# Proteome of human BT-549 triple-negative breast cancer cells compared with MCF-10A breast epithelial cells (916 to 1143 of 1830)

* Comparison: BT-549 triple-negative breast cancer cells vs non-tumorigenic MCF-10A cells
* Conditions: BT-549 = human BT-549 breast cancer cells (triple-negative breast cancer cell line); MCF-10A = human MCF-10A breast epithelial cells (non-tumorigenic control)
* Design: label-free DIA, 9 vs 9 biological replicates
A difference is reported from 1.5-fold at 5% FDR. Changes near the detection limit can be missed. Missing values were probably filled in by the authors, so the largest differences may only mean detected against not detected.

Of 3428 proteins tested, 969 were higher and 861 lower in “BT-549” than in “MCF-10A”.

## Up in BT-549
Lysosomal dipeptide transporter MFSD1 (MFSD1): 2.9-fold, 9/9 agree; Sentrin-specific protease 3 (SENP3): 2.9-fold, 9/9 agree; Leukocyte surface antigen CD47 (CD47): 2.9-fold, 9/9 agree; Secernin-1 (SCRN1): 2.9-fold, 9/9 agree; Guanine nucleotide-binding protein-like 3-like protein (GNL3L): 2.9-fold, 9/9 agree; GRIP1-associated protein 1 (GRIPAP1): 2.9-fold, 8/9 agree; Prolyl 4-hydroxylase subunit alpha-1 (P4HA1): 2.9-fold, 9/9 agree; Synaptosomal-associated protein 29 (SNAP29): 2.9-fold, 9/9 agree; Phosphoribosylformylglycinamidine synthase (PFAS): 2.8-fold, 9/9 agree.
Glucose-6-phosphate 1-dehydrogenase (G6PD): 2.8-fold, 9/9 agree; Large proline-rich protein BAG6 (BAG6): 2.8-fold, 9/9 agree; Proline-rich AKT1 substrate 1 (AKT1S1): 2.8-fold, 9/9 agree; Replication termination factor 2 (RTF2): 2.8-fold, 9/9 agree; Dedicator of cytokinesis protein 7 (DOCK7): 2.8-fold, 9/9 agree; Prolow-density lipoprotein receptor-related protein 1 (LRP1): 2.8-fold, 9/9 agree; Protein Wiz (WIZ): 2.8-fold, 9/9 agree; ADP-ribosylation factor-like protein 3 (ARL3): 2.8-fold, 9/9 agree; Platelet-activating factor acetylhydrolase IB subunit alpha1 (PAFAH1B3): 2.8-fold, 9/9 agree.
Gem-associated protein 4 (GEMIN4): 2.8-fold, 9/9 agree; Serine/threonine-protein phosphatase 6 regulatory ankyrin repeat subunit A (ANKRD28): 2.8-fold, 9/9 agree; SPATS2-like protein (SPATS2L): 2.8-fold, 9/9 agree; Zinc finger protein ZPR1 (ZPR1): 2.8-fold, 9/9 agree; CD44 antigen (CD44): 2.7-fold, 9/9 agree; Hypoxanthine-guanine phosphoribosyltransferase (HPRT1): 2.7-fold, 9/9 agree; Cation-independent mannose-6-phosphate receptor (IGF2R): 2.7-fold, 9/9 agree; Synaptobrevin homolog YKT6 (YKT6): 2.7-fold, 9/9 agree; Multifunctional procollagen lysine hydroxylase and glycosyltransferase LH3 (PLOD3): 2.7-fold, 9/9 agree.
Ubiquitin-conjugating enzyme E2 E2 (UBE2E2): 2.7-fold, 9/9 agree; Transcriptional regulator protein Pur-beta (PURB): 2.7-fold, 9/9 agree; Mitotic spindle assembly checkpoint protein MAD1 (MAD1L1): 2.7-fold, 9/9 agree; Alpha-1,3-mannosyl-glycoprotein 2-beta-N-acetylglucosaminyltransferase (MGAT1): 2.7-fold, 9/9 agree; Cation-dependent mannose-6-phosphate receptor (M6PR): 2.7-fold, 9/9 agree; Filamin-A (FLNA): 2.6-fold, 9/9 agree; Double-stranded RNA-binding protein Staufen homolog 2 (STAU2): 2.6-fold, 9/9 agree; Guanine nucleotide-binding protein G(i) subunit alpha-1 (GNAI1): 2.6-fold, 9/9 agree; Centromere protein V (CENPV): 2.6-fold, 9/9 agree.
17S U2 SnRNP complex component HTATSF1 (HTATSF1): 2.6-fold, 9/9 agree; Selenide, water dikinase 1 (SEPHS1): 2.6-fold, 9/9 agree; NudC domain-containing protein 1 (NUDCD1): 2.6-fold, 9/9 agree; Periodic tryptophan protein 1 homolog (PWP1): 2.6-fold, 9/9 agree; Stathmin (STMN1): 2.6-fold, 9/9 agree; E3 ubiquitin-protein ligase HECTD1 (HECTD1): 2.6-fold, 9/9 agree; Ubiquitin-associated protein 2 (UBAP2): 2.6-fold, 9/9 agree; Chloride channel CLIC-like protein 1 (CLCC1): 2.6-fold, 9/9 agree; High affinity cationic amino acid transporter 1 (SLC7A1): 2.6-fold, 9/9 agree.
Kinesin-like protein KIF1C (KIF1C): 2.6-fold, 9/9 agree; Inhibitor of nuclear factor kappa-B kinase subunit beta (IKBKB): 2.6-fold, 9/9 agree; Opioid growth factor receptor (OGFR): 2.6-fold, 9/9 agree; Ribonucleoside-diphosphate reductase subunit M2 (RRM2): 2.6-fold, 9/9 agree; Transcription elongation factor SPT5 (SUPT5H): 2.6-fold, 9/9 agree; Transmembrane 9 superfamily member 1 (TM9SF1): 2.6-fold, 9/9 agree; Peptidyl-prolyl cis-trans isomerase FKBP9 (FKBP9): 2.5-fold, 9/9 agree; Lysosome-associated membrane glycoprotein 1 (LAMP1): 2.5-fold, 9/9 agree; THO complex subunit 6 (THOC6): 2.5-fold, 9/9 agree.
BSD domain-containing protein 1 (BSDC1): 2.5-fold, 9/9 agree; NSFL1 cofactor p47 (NSFL1C): 2.5-fold, 9/9 agree; Proliferating cell nuclear antigen (PCNA): 2.5-fold, 9/9 agree; Lysosomal acid glucosylceramidase (GBA1): 2.5-fold, 9/9 agree; Phosphatidate cytidylyltransferase 2 (CDS2): 2.5-fold, 9/9 agree; DnaJ homolog subfamily C member 2 (DNAJC2): 2.5-fold, 9/9 agree; Cartilage-associated protein (CRTAP): 2.5-fold, 9/9 agree; Zinc phosphodiesterase ELAC protein 2 (ELAC2): 2.5-fold, 9/9 agree; Serine/threonine-protein kinase N2 (PKN2): 2.5-fold, 9/9 agree.
LIM domain and actin-binding protein 1 (LIMA1): 2.5-fold, 9/9 agree; Synaptic vesicle membrane protein VAT-1 homolog (VAT1): 2.5-fold, 9/9 agree; Plasma membrane calcium-transporting ATPase 4 (ATP2B4): 2.5-fold, 9/9 agree; CD99 antigen-like protein 2 (CD99L2): 2.5-fold, 9/9 agree; Deoxyhypusine synthase (DHPS): 2.5-fold, 9/9 agree; Sorting nexin-12 (SNX12): 2.5-fold, 9/9 agree; Cytosolic purine 5'-nucleotidase (NT5C2): 2.5-fold, 9/9 agree; CD63 antigen (CD63): 2.5-fold, 9/9 agree; Importin-8 (IPO8): 2.5-fold, 9/9 agree.
Kinetochore protein Nuf2 (NUF2): 2.5-fold, 9/9 agree; DnaJ homolog subfamily B member 12 (DNAJB12): 2.5-fold, 8/9 agree; TBC1 domain family member 4 (TBC1D4): 2.5-fold, 9/9 agree; Ubiquitin carboxyl-terminal hydrolase 24 (USP24): 2.4-fold, 9/9 agree; Replication factor C subunit 1 (RFC1): 2.4-fold, 9/9 agree; Dynein axonemal assembly factor 5 (DNAAF5): 2.4-fold, 9/9 agree; Vitamin K epoxide reductase complex subunit 1 (VKORC1): 2.4-fold, 9/9 agree; Syncoilin (SYNC): 2.4-fold, 9/9 agree; Fermitin family homolog 2 (FERMT2): 2.4-fold, 9/9 agree.
BolA-like protein 2 (BOLA2): 2.4-fold, 9/9 agree; DNA repair protein XRCC4 (XRCC4): 2.4-fold, 9/9 agree; Ras-related protein Rab-2A (RAB2A): 2.4-fold, 9/9 agree; Vacuolar ATPase assembly integral membrane protein VMA21 (VMA21): 2.4-fold, 9/9 agree; Ankycorbin (RAI14): 2.4-fold, 9/9 agree; PC4 and SFRS1-interacting protein (PSIP1): 2.4-fold, 9/9 agree; RNA-binding protein FXR1 (FXR1): 2.4-fold, 9/9 agree; Secretory carrier-associated membrane protein 1 (SCAMP1): 2.4-fold, 9/9 agree; Structural maintenance of chromosomes flexible hinge domain-containing protein 1 (SMCHD1): 2.4-fold, 9/9 agree.
Dystroglycan 1 (DAG1): 2.4-fold, 9/9 agree; Importin subunit alpha-7 (KPNA6): 2.4-fold, 9/9 agree; Enhancer of mRNA-decapping protein 4 (EDC4): 2.4-fold, 9/9 agree; Cysteine-rich protein 2 (CRIP2): 2.4-fold, 9/9 agree; RNA-binding protein FXR2 (FXR2): 2.4-fold, 9/9 agree; Guanine nucleotide-binding protein-like 1 (GNL1): 2.4-fold, 9/9 agree; Cap-specific mRNA (nucleoside-2'-O-)-methyltransferase 1 (CMTR1): 2.4-fold, 7/9 agree; Phosphatidylinositol transfer protein alpha isoform (PITPNA): 2.4-fold, 9/9 agree; Tryptophan--tRNA ligase, cytoplasmic (WARS1): 2.4-fold, 9/9 agree.
tRNA N6-adenosine threonylcarbamoyltransferase (OSGEP): 2.4-fold, 9/9 agree; Replication factor C subunit 2 (RFC2): 2.4-fold, 9/9 agree; Tropomyosin alpha-1 chain (TPM1): 2.4-fold, 9/9 agree; PDZ and LIM domain protein 5 (PDLIM5): 2.4-fold, 9/9 agree; PDZ and LIM domain protein 3 (PDLIM3): 2.4-fold, 8/9 agree; GTPase-activating protein and VPS9 domain-containing protein 1 (GAPVD1): 2.4-fold, 9/9 agree; Exosome complex component RRP40 (EXOSC3): 2.4-fold, 9/9 agree; Dual specificity mitogen-activated protein kinase kinase 2 (MAP2K2): 2.3-fold, 9/9 agree; Nuclear receptor coactivator 4 (NCOA4): 2.3-fold, 9/9 agree.
CD2 antigen cytoplasmic tail-binding protein 2 (CD2BP2): 2.3-fold, 9/9 agree; Clusterin (CLU): 2.3-fold, 9/9 agree; Importin subunit alpha-5 (KPNA1): 2.3-fold, 9/9 agree; Copper transport protein ATOX1 (ATOX1): 2.3-fold, 9/9 agree; Vimentin (VIM): 2.3-fold, 9/9 agree; BAG family molecular chaperone regulator 3 (BAG3): 2.3-fold, 9/9 agree.

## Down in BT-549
NADH dehydrogenase [ubiquinone] iron-sulfur protein 6, mitochondrial (NDUFS6): 2.5-fold, 9/9 agree; NHL repeat-containing protein 2 (NHLRC2): 2.5-fold, 9/9 agree; Integrin alpha-5 (ITGA5): 2.5-fold, 9/9 agree; Tumor necrosis factor receptor superfamily member 10B (TNFRSF10B): 2.5-fold, 9/9 agree; LIM and calponin homology domains-containing protein 1 (LIMCH1): 2.5-fold, 9/9 agree; Translocation protein SEC62 (SEC62): 2.5-fold, 9/9 agree; E3 ubiquitin-protein ligase ZNF598 (ZNF598): 2.5-fold, 9/9 agree; PRA1 family protein 3 (ARL6IP5): 2.5-fold, 9/9 agree; Alpha-parvin (PARVA): 2.5-fold, 9/9 agree; Delta(14)-sterol reductase LBR (LBR): 2.5-fold, 9/9 agree; B-cell CLL/lymphoma 9-like protein (BCL9L): 2.5-fold, 7/9 agree; Ferritin heavy chain (FTH1): 2.5-fold, 9/9 agree; NADH dehydrogenase [ubiquinone] 1 beta subcomplex subunit 11, mitochondrial (NDUFB11): 2.5-fold, 9/9 agree; Selenoprotein F (SELENOF): 2.5-fold, 9/9 agree; Thiosulfate sulfurtransferase (TST): 2.5-fold, 9/9 agree; Sepiapterin reductase (SPR): 2.5-fold, 9/9 agree; Mitochondrial dicarboxylate carrier (SLC25A10): 2.5-fold, 9/9 agree; NADH dehydrogenase [ubiquinone] 1 beta subcomplex subunit 4 (NDUFB4): 2.5-fold, 9/9 agree; Proliferation-associated protein 2G4 (PA2G4): 2.5-fold, 9/9 agree; Stalled ribosome sensor GCN1 (GCN1): 2.5-fold, 9/9 agree; Mitochondrial import receptor subunit TOM22 homolog (TOMM22): 2.4-fold, 9/9 agree; Farnesyl pyrophosphate synthase (FDPS): 2.4-fold, 9/9 agree.
Large ribosomal subunit protein bL17m (MRPL17): 2.4-fold, 9/9 agree; Protein diaphanous homolog 1 (DIAPH1): 2.4-fold, 9/9 agree; NADH dehydrogenase [ubiquinone] 1 alpha subcomplex subunit 3 (NDUFA3): 2.4-fold, 9/9 agree; NADH dehydrogenase [ubiquinone] flavoprotein 2, mitochondrial (NDUFV2): 2.4-fold, 9/9 agree; Endoplasmic reticulum-Golgi intermediate compartment protein 1 (ERGIC1): 2.4-fold, 9/9 agree; Cytochrome b-c1 complex subunit 7 (UQCRB): 2.4-fold, 9/9 agree; Cystatin-C (CST3): 2.4-fold, 9/9 agree; Isopentenyl-diphosphate Delta-isomerase 1 (IDI1): 2.4-fold, 9/9 agree; Large ribosomal subunit protein mL49 (MRPL49): 2.4-fold, 9/9 agree; Cytochrome b-c1 complex subunit Rieske, mitochondrial (UQCRFS1): 2.4-fold, 9/9 agree; Sarcoplasmic/endoplasmic reticulum calcium ATPase 2 (ATP2A2): 2.4-fold, 9/9 agree; Presequence protease, mitochondrial (PITRM1): 2.4-fold, 9/9 agree; Spectrin beta chain, non-erythrocytic 1 (SPTBN1): 2.4-fold, 9/9 agree; Glycerol-3-phosphate dehydrogenase 1-like protein (GPD1L): 2.4-fold, 8/9 agree; ATP-dependent RNA helicase DDX54 (DDX54): 2.4-fold, 9/9 agree; 4-trimethylaminobutyraldehyde dehydrogenase (ALDH9A1): 2.4-fold, 9/9 agree; Small ribosomal subunit protein bS16m (MRPS16): 2.4-fold, 9/9 agree; Electrogenic aspartate/glutamate antiporter SLC25A13, mitochondrial (SLC25A13): 2.4-fold, 9/9 agree; Mitochondrial proton/calcium exchanger protein (LETM1): 2.4-fold, 9/9 agree; Arf-GAP with SH3 domain, ANK repeat and PH domain-containing protein 1 (ASAP1): 2.4-fold, 9/9 agree; Tumor necrosis factor receptor superfamily member 6 (FAS): 2.4-fold, 9/9 agree; Polymerase delta-interacting protein 2 (POLDIP2): 2.4-fold, 9/9 agree.
Phosphoenolpyruvate carboxykinase [GTP], mitochondrial (PCK2): 2.4-fold, 9/9 agree; Retinol dehydrogenase 13 (RDH13): 2.4-fold, 9/9 agree; NADH dehydrogenase [ubiquinone] 1 beta subcomplex subunit 9 (NDUFB9): 2.4-fold, 9/9 agree; Mannosyl-oligosaccharide glucosidase (MOGS): 2.4-fold, 9/9 agree; COP9 signalosome complex subunit 7b (COPS7B): 2.4-fold, 9/9 agree; Medium-chain specific acyl-CoA dehydrogenase, mitochondrial (ACADM): 2.4-fold, 9/9 agree; Tumor protein D52 (TPD52): 2.4-fold, 9/9 agree; NADH dehydrogenase [ubiquinone] iron-sulfur protein 8, mitochondrial (NDUFS8): 2.4-fold, 9/9 agree; WD repeat-containing protein 18 (WDR18): 2.4-fold, 9/9 agree; Nuclear factor 1 B-type (NFIB): 2.4-fold, 8/9 agree; NADH dehydrogenase [ubiquinone] iron-sulfur protein 4, mitochondrial (NDUFS4): 2.4-fold, 9/9 agree; UDP-glucose:glycoprotein glucosyltransferase 1 (UGGT1): 2.3-fold, 9/9 agree; Large ribosomal subunit protein uL29m (MRPL47): 2.3-fold, 9/9 agree; Adrenodoxin, mitochondrial (FDX1): 2.3-fold, 9/9 agree; Leucine-rich repeat flightless-interacting protein 1 (LRRFIP1): 2.3-fold, 9/9 agree; Histone H2A type 2-B (H2AC21): 2.3-fold, 9/9 agree; Transmembrane protein 192 (TMEM192): 2.3-fold, 9/9 agree; NADH dehydrogenase [ubiquinone] 1 beta subcomplex subunit 7 (NDUFB7): 2.3-fold, 9/9 agree; Protein S100-A13 (S100A13): 2.3-fold, 9/9 agree; Large ribosomal subunit protein uL3m (MRPL3): 2.3-fold, 9/9 agree; Prohibitin 1 (PHB1): 2.3-fold, 9/9 agree; SWI/SNF-related matrix-associated actin-dependent regulator of chromatin subfamily D member 2 (SMARCD2): 2.3-fold, 9/9 agree.
Endoplasmic reticulum metallopeptidase 1 (ERMP1): 2.3-fold, 9/9 agree; Intermembrane lipid transfer protein VPS13C (VPS13C): 2.3-fold, 9/9 agree; Mitochondrial glutamate carrier 1 (SLC25A22): 2.3-fold, 9/9 agree; Succinyl-CoA:3-ketoacid coenzyme A transferase 1, mitochondrial (OXCT1): 2.3-fold, 9/9 agree; Protein FAM3C (FAM3C): 2.3-fold, 9/9 agree; Xaa-Arg dipeptidase (PM20D2): 2.3-fold, 9/9 agree; Annexin A2 (ANXA2): 2.3-fold, 9/9 agree; DnaJ homolog subfamily A member 3, mitochondrial (DNAJA3): 2.3-fold, 9/9 agree; Rab3 GTPase-activating protein non-catalytic subunit (RAB3GAP2): 2.3-fold, 9/9 agree; MKI67 FHA domain-interacting nucleolar phosphoprotein (NIFK): 2.3-fold, 9/9 agree; Small ribosomal subunit protein uS7m (MRPS7): 2.3-fold, 9/9 agree; Core histone macro-H2A.1 (MACROH2A1): 2.3-fold, 9/9 agree; Pyrroline-5-carboxylate reductase 2 (PYCR2): 2.3-fold, 9/9 agree; MICOS complex subunit MIC60 (IMMT): 2.3-fold, 9/9 agree; Prohibitin-2 (PHB2): 2.3-fold, 9/9 agree; Large ribosomal subunit protein mL44 (MRPL44): 2.3-fold, 9/9 agree; Nucleoside diphosphate kinase 3 (NME3): 2.2-fold, 9/9 agree; Tetratricopeptide repeat protein 38 (TTC38): 2.2-fold, 8/9 agree; Cullin-3 (CUL3): 2.2-fold, 8/9 agree; GrpE protein homolog 1, mitochondrial (GRPEL1): 2.2-fold, 9/9 agree; Small ribosomal subunit protein mS26 (MRPS26): 2.2-fold, 9/9 agree; Beta-1-syntrophin (SNTB1): 2.2-fold, 9/9 agree.
Serine/threonine-protein phosphatase PGAM5, mitochondrial (PGAM5): 2.2-fold, 9/9 agree; DNA topoisomerase 1 (TOP1): 2.2-fold, 9/9 agree; Major facilitator superfamily domain-containing protein 10 (MFSD10): 2.2-fold, 8/9 agree; ERO1-like protein alpha (ERO1A): 2.2-fold, 9/9 agree; Histone H2B type F-S (H2BC12L): 2.2-fold, 9/9 agree; Serine hydroxymethyltransferase, mitochondrial (SHMT2): 2.2-fold, 9/9 agree; Serine palmitoyltransferase 1 (SPTLC1): 2.2-fold, 9/9 agree; Metallothionein-2 (MT2A): 2.2-fold, 9/9 agree; LRP chaperone MESD (MESD): 2.2-fold, 9/9 agree; Basigin (BSG): 2.2-fold, 9/9 agree; FMR1-interacting protein NUFIP2 (NUFIP2): 2.2-fold, 9/9 agree; LIM domain-containing protein ajuba (AJUBA): 2.2-fold, 8/9 agree; RNA-binding protein 34 (RBM34): 2.2-fold, 9/9 agree; Deoxycytidylate deaminase (DCTD): 2.2-fold, 9/9 agree; Amidophosphoribosyltransferase (PPAT): 2.2-fold, 9/9 agree; Signal peptidase complex subunit 3 (SPCS3): 2.2-fold, 9/9 agree; 2,4-dienoyl-CoA reductase [(3E)-enoyl-CoA-producing], mitochondrial (DECR1): 2.2-fold, 9/9 agree; NADH dehydrogenase [ubiquinone] 1 alpha subcomplex subunit 7 (NDUFA7): 2.2-fold, 9/9 agree; Histone H2B type 2-E (H2BC21): 2.2-fold, 9/9 agree; Oxaloacetate tautomerase FAHD1, mitochondrial (FAHD1): 2.2-fold, 9/9 agree; Large ribosomal subunit protein mL48 (MRPL48): 2.2-fold, 9/9 agree; SUN domain-containing protein 2 (SUN2): 2.2-fold, 9/9 agree.
Ribosomal L1 domain-containing protein 1 (RSL1D1): 2.2-fold, 9/9 agree; Transducin beta-like protein 3 (TBL3): 2.2-fold, 9/9 agree; Transmembrane protein 33 (TMEM33): 2.2-fold, 9/9 agree; Cytosolic acyl coenzyme A thioester hydrolase (ACOT7): 2.2-fold, 9/9 agree.